Title: KINDLIN3 proximity labelling (BioID) in ATRA-differentiated human NB4 neutrophil-like cells, with added biotin (1 to 205 of 411)

KINDLIN3 (encoded by FERMT3) binds the cytoplasmic tail of the beta2 integrin CD18 and, together with talin, switches CD11b/CD18 into its high-affinity state. Human NB4 promyelocytic leukemia cells, matured into neutrophil-like cells with all-trans retinoic acid, expressed KINDLIN3 fused to the biotin ligase BirA, which biotinylates proteins that come close to it. Biotinylated proteins were captured on streptavidin beads from these cells and from parental cells lacking BirA, both given extra biotin.

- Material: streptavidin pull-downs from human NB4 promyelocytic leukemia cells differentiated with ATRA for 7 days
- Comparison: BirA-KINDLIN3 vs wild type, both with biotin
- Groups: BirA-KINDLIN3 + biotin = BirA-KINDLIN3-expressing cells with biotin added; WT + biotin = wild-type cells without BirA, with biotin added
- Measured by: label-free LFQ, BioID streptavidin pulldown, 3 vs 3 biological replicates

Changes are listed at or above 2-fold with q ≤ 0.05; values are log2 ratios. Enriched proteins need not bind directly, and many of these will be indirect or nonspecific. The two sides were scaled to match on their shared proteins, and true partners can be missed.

Of 2327 proteins compared, 411 were enriched.

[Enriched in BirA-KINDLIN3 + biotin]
- CORO1B (Coronin-1B) | +10.0, 3/3 agree
- FERMT3 (Fermitin family homolog 3) | +8.5, 3/3 agree
- NEK9 (Serine/threonine-protein kinase Nek9) | +8.2, 3/3 agree
- EVL (Ena/VASP-like protein) | +7.4, 3/3 agree
- GIGYF2 (GRB10-interacting GYF protein 2) | +7.3, 3/3 agree
- EIF4B (Eukaryotic translation initiation factor 4B) | +7.0, 3/3 agree
- MAP4 (Microtubule-associated protein 4) | +6.8, 3/3 agree
- SNX1 (Sorting nexin-1) | +6.2, 3/3 agree
- PRRC2C (Protein PRRC2C) | +6.1, 3/3 agree
- SNX5 (Sorting nexin-5) | +6.0, 3/3 agree
- PAICS (Bifunctional phosphoribosylaminoimidazole carboxylase/phosphoribosylaminoimidazole succinocarboxamide synthetase) | +6.0, 3/3 agree
- XRN1 (5'-3' exoribonuclease 1) | +6.0, 3/3 agree
- DCTN1 (Dynactin subunit 1) | +6.0, 3/3 agree
- DENND4C (DENN domain-containing protein 4C) | +5.9, 3/3 agree
- KIF5B (Kinesin-1 heavy chain) | +5.9, 3/3 agree
- DIAPH2 (Protein diaphanous homolog 2) | +5.8, 3/3 agree
- UTRN (Utrophin) | +5.8, 3/3 agree
- PLCB2 (1-phosphatidylinositol 4,5-bisphosphate phosphodiesterase beta-2) | +5.8, 3/3 agree
- HDLBP (Vigilin) | +5.7, 3/3 agree
- HAUS6 (HAUS augmin-like complex subunit 6) | +5.7, 3/3 agree
- UBAP2L (Ubiquitin-associated protein 2-like) | +5.6, 3/3 agree
- STK38 (Serine/threonine-protein kinase 38) | +5.5, 3/3 agree
- LUZP1 (Leucine zipper protein 1) | +5.5, 3/3 agree
- N4BP2 (NEDD4-binding protein 2) | +5.4, 3/3 agree
- EPB41L2 (Band 4.1-like protein 2) | +5.4, 3/3 agree
- TLN1 (Talin-1) | +5.3, 3/3 agree
- APOBR (Apolipoprotein B receptor) | +5.3, 3/3 agree
- HCLS1 (Hematopoietic lineage cell-specific protein) | +5.2, 3/3 agree
- RANBP2 (E3 SUMO-protein ligase RanBP2) | +5.1, 3/3 agree
- FASN (Fatty acid synthase) | +5.0, 3/3 agree
- CCT2 (T-complex protein 1 subunit beta) | +5.0, 3/3 agree
- VASP (Vasodilator-stimulated phosphoprotein) | +4.9, 3/3 agree
- EDC4 (Enhancer of mRNA-decapping protein 4) | +4.8, 3/3 agree
- SNX2 (Sorting nexin-2) | +4.6, 3/3 agree
- NUP214 (Nuclear pore complex protein Nup214) | +4.6, 3/3 agree
- ASCC3 (Activating signal cointegrator 1 complex subunit 3) | +4.6, 3/3 agree
- EIF3A (Eukaryotic translation initiation factor 3 subunit A) | +4.5, 3/3 agree
- RANGAP1 (Ran GTPase-activating protein 1) | +4.4, 3/3 agree
- APBB1IP (Amyloid beta A4 precursor protein-binding family B member 1-interacting protein) | +4.4, 3/3 agree
- CCT8 (T-complex protein 1 subunit theta) | +4.3, 3/3 agree
- IFIT5 (Interferon-induced protein with tetratricopeptide repeats 5) | +4.3, 3/3 agree
- TANK (TRAF family member-associated NF-kappa-B activator) | +4.3, 3/3 agree
- ZYX (Zyxin) | +4.2, 3/3 agree
- EIF3C/EIF3CL (Eukaryotic translation initiation factor 3 subunit C) | +4.2, 3/3 agree
- COPG2 (Coatomer subunit gamma-2) | +4.2, 3/3 agree
- COPB2 (Coatomer subunit beta') | +4.1, 3/3 agree
- LRMDA (Leucine-rich melanocyte differentiation-associated protein) | +3.9, 3/3 agree
- DBNL (Drebrin-like protein) | +3.8, 3/3 agree
- RAPGEF6 (Rap guanine nucleotide exchange factor 6) | +3.8, 3/3 agree
- DNAJC13 (DnaJ homolog subfamily C member 13) | +3.8, 3/3 agree
- RPAP3 (RNA polymerase II-associated protein 3) | +3.7, 3/3 agree
- PXN (Paxillin) | +3.7, 3/3 agree
- SNTB1 (Beta-1-syntrophin) | +3.7, 3/3 agree
- DMXL2 (DmX-like protein 2) | +3.6, 3/3 agree
- PABPC1 (Polyadenylate-binding protein 1) | +3.6, 3/3 agree
- DYNC1H1 (Cytoplasmic dynein 1 heavy chain 1) | +3.6, 3/3 agree
- ARHGAP25 (Rho GTPase-activating protein 25) | +3.5, 3/3 agree
- ZNF598 (E3 ubiquitin-protein ligase ZNF598) | +3.5, 3/3 agree
- DIAPH1 (Protein diaphanous homolog 1) | +3.5, 3/3 agree
- LARP1 (La-related protein 1) | +3.5, 3/3 agree
- STK4 (Serine/threonine-protein kinase 4) | +3.5, 3/3 agree
- ACTR1A (Alpha-centractin) | +3.4, 3/3 agree
- CCDC6 (Coiled-coil domain-containing protein 6) | +3.4, 3/3 agree
- HAUS8 (HAUS augmin-like complex subunit 8) | +3.4, 3/3 agree
- IKBKE (Inhibitor of nuclear factor kappa-B kinase subunit epsilon) | +3.3, 3/3 agree
- PTK2B (Protein-tyrosine kinase 2-beta) | +3.2, 3/3 agree
- EIF2A (Eukaryotic translation initiation factor 2A) | +3.2, 3/3 agree
- FKBP15 (FK506-binding protein 15) | +3.1, 3/3 agree
- CCT7 (T-complex protein 1 subunit eta) | +3.1, 3/3 agree
- CCT5 (T-complex protein 1 subunit epsilon) | +3.1, 3/3 agree
- IRAK1 (Interleukin-1 receptor-associated kinase 1) | +3.1, 3/3 agree
- CCT4 (T-complex protein 1 subunit delta) | +3.0, 3/3 agree
- COPB1 (Coatomer subunit beta) | +3.0, 3/3 agree
- MACF1 (Microtubule-actin cross-linking factor 1, isoforms 1/2/3/4/5) | +3.0, 3/3 agree
- TBC1D2B (TBC1 domain family member 2B) | +3.0, 3/3 agree
- ARAP3 (Arf-GAP with Rho-GAP domain, ANK repeat and PH domain-containing protein 3) | +3.0, 3/3 agree
- ZCCHC3 (Zinc finger CCHC domain-containing protein 3) | +2.9, 3/3 agree
- EIF4E (Eukaryotic translation initiation factor 4E) | +2.9, 3/3 agree
- SPTBN1 (Spectrin beta chain, non-erythrocytic 1) | +2.8, 3/3 agree
- NUFIP2 (FMR1-interacting protein NUFIP2) | +2.8, 3/3 agree
- PDLIM5 (PDZ and LIM domain protein 5) | +2.8, 3/3 agree
- RASAL3 (RAS protein activator like-3) | +2.8, 3/3 agree
- MARF1 (Meiosis regulator and mRNA stability factor 1) | +2.8, 3/3 agree
- LRRFIP1 (Leucine-rich repeat flightless-interacting protein 1) | +2.8, 3/3 agree
- EIF4G2 (Eukaryotic translation initiation factor 4 gamma 2) | +2.7, 3/3 agree
- PIK3AP1 (Phosphoinositide 3-kinase adapter protein 1) | +2.7, 3/3 agree
- NCF2 (Neutrophil cytosol factor 2) | +2.7, 3/3 agree
- STIM1 (Stromal interaction molecule 1) | +2.6, 3/3 agree
- ALAS1 (5-aminolevulinate synthase, non-specific, mitochondrial) | +2.6, 3/3 agree
- ARCN1 (Coatomer subunit delta) | +2.6, 3/3 agree
- GIT2 (ARF GTPase-activating protein GIT2) | +2.6, 3/3 agree
- ARHGEF6 (Rho guanine nucleotide exchange factor 6) | +2.5, 3/3 agree
- CCT6A (T-complex protein 1 subunit zeta) | +2.5, 3/3 agree
- IGF2BP3 (Insulin-like growth factor 2 mRNA-binding protein 3) | +2.5, 3/3 agree
- CBL (E3 ubiquitin-protein ligase CBL) | +2.5, 3/3 agree
- FXR2 (RNA-binding protein FXR2) | +2.5, 3/3 agree
- SEC16A (Protein transport protein Sec16A) | +2.5, 3/3 agree
- SPTAN1 (Spectrin alpha chain, non-erythrocytic 1) | +2.5, 3/3 agree
- TBK1 (Serine/threonine-protein kinase TBK1) | +2.5, 3/3 agree
- MRE11 (Double-strand break repair protein MRE11) | +2.4, 3/3 agree
- NSF (Vesicle-fusing ATPase) | +2.4, 3/3 agree
- G3BP1 (Ras GTPase-activating protein-binding protein 1) | +2.4, 3/3 agree

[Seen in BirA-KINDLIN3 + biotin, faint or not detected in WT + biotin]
- SH3KBP1 (SH3 domain-containing kinase-binding protein 1) | 3/3 replicates
- FYB1 (FYN-binding protein 1) | 3/3 replicates
- VCPIP1 (Deubiquitinating protein VCPIP1) | 3/3 replicates
- SEPTIN9 (Septin-9) | 3/3 replicates
- GAPVD1 (GTPase-activating protein and VPS9 domain-containing protein 1) | 3/3 replicates
- TBC1D8 (TBC1 domain family member 8) | 3/3 replicates
- DCTN2 (Dynactin subunit 2) | 3/3 replicates
- SEPTIN6 (Septin-6) | 3/3 replicates
- NRBF2 (Nuclear receptor-binding factor 2) | 3/3 replicates
- SEPTIN2 (Septin-2) | 3/3 replicates
- TPR (Nucleoprotein TPR) | 3/3 replicates
- PLIN3 (Perilipin-3) | 3/3 replicates
- SNAP23 (Synaptosomal-associated protein 23) | 3/3 replicates
- CRKL (Crk-like protein) | 3/3 replicates
- MRTFB (Myocardin-related transcription factor B) | 3/3 replicates
- PRRC2A (Protein PRRC2A) | 3/3 replicates
- WAS (Actin nucleation-promoting factor WAS) | 3/3 replicates
- RCSD1 (CapZ-interacting protein) | 3/3 replicates
- ARHGAP35 (Rho GTPase-activating protein 35) | 3/3 replicates
- CRACR2A (EF-hand calcium-binding domain-containing protein 4B) | 3/3 replicates
- WIPF1 (WAS/WASL-interacting protein family member 1) | 3/3 replicates
- AHNAK (Neuroblast differentiation-associated protein AHNAK) | 3/3 replicates
- UBAP2 (Ubiquitin-associated protein 2) | 3/3 replicates
- LRRC25 (Leucine-rich repeat-containing protein 25) | 3/3 replicates
- ANKS1A (Ankyrin repeat and SAM domain-containing protein 1A) | 3/3 replicates
- GIT1 (ARF GTPase-activating protein GIT1) | 3/3 replicates
- PDAP1 (28 kDa heat- and acid-stable phosphoprotein) | 3/3 replicates
- USP15 (Ubiquitin carboxyl-terminal hydrolase 15) | 3/3 replicates
- ERC1 (ELKS/Rab6-interacting/CAST family member 1) | 3/3 replicates
- MAPRE2 (Microtubule-associated protein RP/EB family member 2) | 3/3 replicates
- N4BP1 (NEDD4-binding protein 1) | 3/3 replicates
- EIF4G3 (Eukaryotic translation initiation factor 4 gamma 3) | 3/3 replicates
- CCDC88B (Coiled-coil domain-containing protein 88B) | 3/3 replicates
- TXNDC9 (Thioredoxin domain-containing protein 9) | 3/3 replicates
- DVL3 (Segment polarity protein dishevelled homolog DVL-3) | 3/3 replicates
- SYNJ1 (Synaptojanin-1) | 3/3 replicates
- WNK1 (Serine/threonine-protein kinase WNK1) | 3/3 replicates
- ARHGEF7 (Rho guanine nucleotide exchange factor 7) | 3/3 replicates
- PAK2 (Serine/threonine-protein kinase PAK 2) | 3/3 replicates
- VAC14 (Protein VAC14 homolog) | 3/3 replicates
- LRBA (Lipopolysaccharide-responsive and beige-like anchor protein) | 3/3 replicates
- FCHSD2 (F-BAR and double SH3 domains protein 2) | 3/3 replicates
- KLC1 (Kinesin light chain 1) | 3/3 replicates
- DIS3L (DIS3-like exonuclease 1) | 3/3 replicates
- DYNC1I2 (Cytoplasmic dynein 1 intermediate chain 2) | 3/3 replicates
- CISD2 (CDGSH iron-sulfur domain-containing protein 2) | 3/3 replicates
- DICER1 (Endoribonuclease Dicer) | 3/3 replicates
- IL16 (Pro-interleukin-16) | 3/3 replicates
- LCP2 (Lymphocyte cytosolic protein 2) | 3/3 replicates
- NADK (NAD kinase) | 3/3 replicates
- CSDE1 (Cold shock domain-containing protein E1) | 3/3 replicates
- HGS (Hepatocyte growth factor-regulated tyrosine kinase substrate) | 3/3 replicates
- EIF3E (Eukaryotic translation initiation factor 3 subunit E) | 3/3 replicates
- CDV3 (Protein CDV3 homolog) | 3/3 replicates
- SUGT1 (Protein SGT1 homolog) | 3/3 replicates
- STMN1 (Stathmin) | 3/3 replicates
- ATXN2L (Ataxin-2-like protein) | 3/3 replicates
- PIK3R4 (Phosphoinositide 3-kinase regulatory subunit 4) | 3/3 replicates
- NEK1 (Serine/threonine-protein kinase Nek1) | 3/3 replicates
- DYNC1LI1 (Cytoplasmic dynein 1 light intermediate chain 1) | 3/3 replicates
- LIMD1 (LIM domain-containing protein 1) | 3/3 replicates
- CRK (Adapter molecule crk) | 3/3 replicates
- AMPD3 (AMP deaminase 3) | 3/3 replicates
- RIPK2 (Receptor-interacting serine/threonine-protein kinase 2) | 3/3 replicates
- EML4 (Echinoderm microtubule-associated protein-like 4) | 3/3 replicates
- ELP4 (Elongator complex protein 4) | 3/3 replicates
- WWOX (WW domain-containing oxidoreductase) | 3/3 replicates
- WIPI2 (WD repeat domain phosphoinositide-interacting protein 2) | 3/3 replicates
- TACC1 (Transforming acidic coiled-coil-containing protein 1) | 3/3 replicates
- CYLD (Ubiquitin carboxyl-terminal hydrolase CYLD) | 3/3 replicates
- CARMIL2 (Capping protein, Arp2/3 and myosin-I linker protein 2) | 3/3 replicates
- EPS15L1 (Epidermal growth factor receptor substrate 15-like 1) | 3/3 replicates
- SPAG9 (C-Jun-amino-terminal kinase-interacting protein 4) | 3/3 replicates
- NUP88 (Nuclear pore complex protein Nup88) | 3/3 replicates
- SYNRG (Synergin gamma) | 3/3 replicates
- SCRIB (Protein scribble homolog) | 3/3 replicates
- ITGA6 (Integrin alpha-6) | 3/3 replicates
- LYPLA2 (Acyl-protein thioesterase 2) | 3/3 replicates
- ERBIN (Erbin) | 3/3 replicates
- DCTN3 (Dynactin subunit 3) | 3/3 replicates
- SNAP29 (Synaptosomal-associated protein 29) | 3/3 replicates
- PTPN11 (Tyrosine-protein phosphatase non-receptor type 11) | 3/3 replicates
- TPD52 (Tumor protein D52) | 3/3 replicates
- USP14 (Ubiquitin carboxyl-terminal hydrolase 14) | 3/3 replicates
- PPFIBP2 (Liprin-beta-2) | 3/3 replicates
- BIN2 (Bridging integrator 2) | 3/3 replicates
- AFTPH (Aftiphilin) | 3/3 replicates
- DAPK3 (Death-associated protein kinase 3) | 3/3 replicates
- RANBP1 (Ran-specific GTPase-activating protein) | 3/3 replicates
- HAUS5 (HAUS augmin-like complex subunit 5) | 3/3 replicates
- FLNA (Filamin-A) | 3/3 replicates
- CIAPIN1 (Anamorsin) | 3/3 replicates
- IGBP1 (Immunoglobulin-binding protein 1) | 3/3 replicates
- VIPAS39 (Spermatogenesis-defective protein 39 homolog) | 3/3 replicates
- SCYL2 (SCY1-like protein 2) | 3/3 replicates
- FRYL (Protein furry homolog-like) | 3/3 replicates
- NCF4 (Neutrophil cytosol factor 4) | 3/3 replicates
- INPP5F (Phosphatidylinositide phosphatase SAC2) | 3/3 replicates
- NIN (Ninein) | 3/3 replicates
- HEATR5B (HEAT repeat-containing protein 5B) | 3/3 replicates
- FUBP3 (Far upstream element-binding protein 3) | 3/3 replicates
- RASSF5 (Ras association domain-containing protein 5) | 3/3 replicates
- CD44 (CD44 antigen) | 3/3 replicates

The bait itself is among the most enriched proteins, and the known KINDLIN3 partner talin-1 is also enriched, alongside many actin-regulating and cytoskeletal proteins such as coronin-1B, Ena/VASP-like protein, diaphanous homolog 2, utrophin, septins and dynactin subunits. Proximity labelling marks proteins that come near the bait over hours, so enrichment does not by itself show direct binding.